## Drosophila melanogaster Lsp1alpha, Larval serum protein 1 alpha chain [P11995]

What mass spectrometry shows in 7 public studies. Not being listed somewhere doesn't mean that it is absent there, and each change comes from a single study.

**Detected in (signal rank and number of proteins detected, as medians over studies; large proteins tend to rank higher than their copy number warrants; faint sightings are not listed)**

prepupa	no. 11 of 6900 (1 study)
larva	no. 58 of 5100 (2 studies, 10 to 100)
testis	no. 1200 of 5700 (1 study)
midgut	no. 880 of 2400 (1 study)
whole body	no. 1500 of 5100 (2 studies, 110 to 3000)

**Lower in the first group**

adult female Drosophila melanogaster at day 4 | Lsp2 RNAi vs lacZ RNAi control | 4.9-fold (n=6)
fat body of third instar Drosophila melanogaster larvae | POLγ exonuclease-deficient mtDNA mutator vs tamas wild-type control | 1.7-fold (n=4)
whole third instar Drosophila melanogaster larvae | POLγ exonuclease-deficient mtDNA mutator vs tamas wild-type control | 1.5-fold (n=4)
Drosophila melanogaster prepupae | Lsp2 knockdown vs control | 11-fold (n=6)

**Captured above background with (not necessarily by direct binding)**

NeutrAvidin pull-downs of biotinylated proteins from fat body of Drosophila melanogaster larvae 6 h after wing imaginal disc ablation | Golgi Mgat2-TurboID vs cytosolic V5-TurboID labeling | 120-fold (n=3)
NeutrAvidin pull-downs of biotinylated proteins from fat body of Drosophila melanogaster larvae 6 h after wing imaginal disc ablation | ER BirA*G3-ER vs cytosolic V5-TurboID labeling | 45-fold (n=3)
NeutrAvidin pull-downs of biotinylated proteins from fat body of Drosophila melanogaster larvae 6 h after wing imaginal disc ablation | Golgi Mgat2-TurboID vs lacZ without TurboID | 35-fold (n=3)
NeutrAvidin pull-downs of biotinylated proteins from fat body of Drosophila melanogaster larvae 0 h after wing imaginal disc ablation | Golgi Mgat2-TurboID vs cytosolic V5-TurboID labeling | 82-fold (n=3); this study has 4 more such comparisons
biotinylated proteins pulled down from larval hemolymph of Drosophila melanogaster expressing a biotin ligase in the fat body | Golgi Mgat2-TurboID vs lacZ control without TurboID | 210-fold (n=3)
biotinylated proteins pulled down from larval hemolymph of Drosophila melanogaster expressing a biotin ligase in the fat body | Golgi Mgat2-TurboID vs cytosolic V5-TurboID | 130-fold (n=3)
biotinylated proteins pulled down from larval hemolymph of Drosophila melanogaster expressing a biotin ligase in the fat body | ER BirA*G3-ER vs lacZ control without TurboID | 63-fold (n=3)